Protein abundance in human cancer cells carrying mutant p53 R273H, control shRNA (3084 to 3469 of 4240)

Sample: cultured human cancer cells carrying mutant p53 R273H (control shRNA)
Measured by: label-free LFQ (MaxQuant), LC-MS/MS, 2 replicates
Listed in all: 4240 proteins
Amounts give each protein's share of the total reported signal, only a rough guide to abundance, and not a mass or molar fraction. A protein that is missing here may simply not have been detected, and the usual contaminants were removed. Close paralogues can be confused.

gene_name	amount (ppm)
SAMHD1	13
EP300/CREBBP	13
KIAA0319L	13
TRAM1	13
COQ5	13
PFKM	13
CD55	13
NDC80	13
ARMC8	13
KEAP1	13
ACSL1	13
CXADR	13
POLR2D	13
PIP4P2	13
CRELD2	13
ABHD6	13
FAM91A1	13
KNSTRN	13
ZMYND8	13
AAK1	13
PCCB	13
CBS	13
ERMP1	13
MRPL32	13
IFT27	13
LGALS8	13
SDHC	13
PRKAR1B	13
TACC3	13
FBXL18	13
TMEM230	13
LANCL1	13
EMC6	13
ATPAF2	13
SURF1	13
TMED1	13
ROCK2	13
CZIB	13
DCAF7	13
ORC4	13
PFDN4	13
GET4	13
RBM6	13
TMEM245	13
GM2A	13
DHX29	13
SPC24	13
NUDT2	13
STARD7	13
UBE2O	13
LARS2	13
ATPAF1	13
NDUFA6	13
NFS1	13
TMEM201	12
OSBPL10	12
SLC5A6	12
RBFOX2/RBFOX1	12
SDHD	12
CUL2	12
RPRD1A	12
CYBC1	12
SNTB2	12
USP9X	12
AP3S1	12
PACSIN3	12
CEP170	12
VKORC1L1	12
GTF2H4	12
SPATS2	12
POLR1F	12
ZNRD2	12
NEMP1	12
ARFIP1	12
ENDOD1	12
PEA15	12
HEBP1	12
NFKBIB	12
HAGH	12
CRIP2	12
HEG1	12
CDK13	12
SAP30	12
SPECC1	12
SEZ6L2	12
STX3	12
OCRL	12
CCNH	12
RTCA	12
TRIM27	12
SLC9A1	12
NDUFS4	12
MED6	12
GGA2	12
POLR2L	12
RAB5A	12
RETSAT	12
EIF4A2	12
TMED3	12
EPHB6	12
ALDH2	12
SIGMAR1	12
ZMAT2	12
MAP2K2	12
SKP2	12
ERGIC2	12
EPS15L1	12
ALG2	12
KDM3B	11
OVCA2	11
ARFGEF1	11
ABHD16A	11
YJU2	11
CCS	11
NIPSNAP3A	11
ABRACL	11
STAT5B/STAT5A	11
SP3	11
ARRB1	11
SIRT3	11
HIF1AN	11
CKAP2	11
BAX	11
PCF11	11
SLC30A7	11
UBIAD1	11
ILK	11
SLC27A4	11
MRPL33	11
OAS3	11
RGS10	11
GCDH	11
MAP1LC3B/MAP1LC3B2/MAP1LC3A	11
TSEN34	11
DOHH	11
TRIP10	11
TRAPPC3	11
RBM5	11
HBS1L	11
PEX16	11
MACROD1	11
TRANK1	11
CCDC134	11
LSM7	11
TMF1	11
LYPLAL1	11
MPZL1	11
CLN5	11
CDC16	11
ARMT1	11
JAK1	11
DYNLL2	11
YIPF6	11
DCK	11
CHMP4A	11
KMT2A	11
SEMA3C	11
ATG5	11
CTNNB1	11
RGPD3/RGPD4	11
MRPL35	11
PTGR3	11
CLN6	11
ABCC4	11
KDELR1/KDELR2	11
DHX33	11
RAB27B	11
PTCD1	11
ARHGEF7	11
H6PD	11
LDAH	11
RIDA	11
TDRKH	11
CMBL	11
NELFA	11
PIK3R4	11
HJURP	11
BUD13	11
MAN2A1	11
COPG2	11
PTGR1	11
TOR1B	11
METTL16	11
FAM118B	10
RRP36	10
SLC25A15	10
MED1	10
SPNS1	10
PBXIP1	10
VPS8	10
IRF2BPL	10
ACADS	10
HACL1	10
PTPN12	10
FNDC3A	10
SGPP1	10
VPS4B	10
CMC4	10
RANBP9	10
CCNK	10
NUBP2	10
PRORP	10
YIPF3	10
DCXR	10
INCENP	10
CIP2A	10
POP4	10
GABPA	10
UBQLN4	10
TLE3	10
RAB9A	10
POLR3C	10
SCO2	10
TMT1B	10
CCDC59	10
ATP11A	10
PRR11	10
DRG2	10
IGFBP4	10
PHIP	10
CDKAL1	10
FAM177A1	10
EPPK1	10
SLMAP	10
HSF1	10
MED27	10
ARID4B	10
PPFIBP1	10
COX16	10
KIF3A	10
CISD3	10
MTOR	10
GNPNAT1	10
MCFD2	10
FXN	10
SMARCAD1	10
CERT1	9.9
MYO19	9.9
GATC	9.8
MCRIP1	9.8
HK2	9.8
IST1	9.8
STAU2	9.8
LRRFIP2	9.8
SLC5A3	9.7
PPM1B/PPM1A	9.7
SNAPIN	9.7
TOR3A	9.7
TAF10	9.7
BPTF	9.7
RAB5B	9.6
DCTN3	9.6
MPG	9.6
PIP5K1A	9.6
MRFAP1	9.6
PBK	9.6
POLA2	9.6
UBE4B	9.6
CCZ1/CCZ1B	9.6
RUSF1	9.6
MRGBP	9.6
PSMG2	9.6
ADISSP	9.6
IPO8	9.6
CARM1	9.6
GOLGA1	9.6
MRPL51	9.6
SUN2	9.5
RING1	9.5
C5orf22	9.5
TFCP2	9.5
AGPAT5	9.5
SCD	9.5
NAA25	9.5
ATP1A2	9.5
BET1L	9.5
GTF2E1	9.5
CD99L2	9.5
PLSCR1	9.4
NUMB	9.4
STX18	9.4
EPN1	9.4
ANKRD17	9.4
CRIM1	9.3
LYRM7	9.3
GNB4	9.3
PRKAG1	9.3
VWA1	9.3
CDC23	9.3
CHMP1A	9.3
DDX20	9.2
MLST8	9.2
PHF3	9.2
VPS11	9.2
PIGU	9.2
MAN2B1	9.2
DHRS4	9.1
INTS14	9.1
SYNJ2BP	9.1
DPH2	9.1
LGMN	9.1
ACAD8	9.1
SMN1	9.1
ENY2	9.1
DDI2	9.1
NUDT1	9.1
CDK5RAP1	9.1
SCPEP1	9.1
RBM24/RBM38	9.1
NARS2	9.1
POLD3	9.1
GPR107	9.1
PTK7	9.1
HUS1	9
IKBKG	9
NEDD4	9
PRSS23	9
LMF2	9
TOM1L2	9
RRAGA/RRAGB	9
PPAT	9
ATG7	9
GALNT1	8.9
LNPK	8.9
PHF23	8.9
RPP38	8.9
ZNF346	8.9
MTA1	8.9
TMA16	8.9
MRM1	8.9
SMC6	8.9
FNBP4	8.9
ZC3H13	8.8
GCFC2	8.8
TUBG2/TUBG1	8.8
SCYL2	8.8
IER3IP1	8.8
ERCC2	8.8
PDP1	8.8
GOLT1B	8.8
POGZ	8.8
PLD3	8.7
CMC2	8.7
CNPY4	8.7
MAP7D3	8.7
CIAO2B	8.7
NUDCD2	8.7
PHF14	8.7
SAP130	8.7
USE1	8.7
ISG20L2	8.7
TAF9/TAF9B	8.7
OSTF1	8.7
TRIM24	8.6
FASTKD5	8.6
STX8	8.6
EP400	8.6
SPAG5	8.6
SCAF1	8.5
RNF114	8.5
YEATS4	8.4
HRAS	8.4
POLR2J/POLR2J3/POLR2J2	8.4
RBM33	8.4
PRIM2	8.4
TBCD	8.4
CCDC90B	8.4
BRI3BP	8.4
RPIA	8.4
XRCC4	8.4
ZC3HAV1L	8.4
CFAP20	8.4
DCAF8	8.4
FTO	8.4
RPUSD2	8.3
TTC27	8.3
CENPB	8.3
GNL1	8.3
DNAJB14	8.3
ATG9A	8.3
MICU2	8.3
GLE1	8.3
CCN2	8.3
TAF5	8.3
ELOVL2	8.3
ACACA	8.2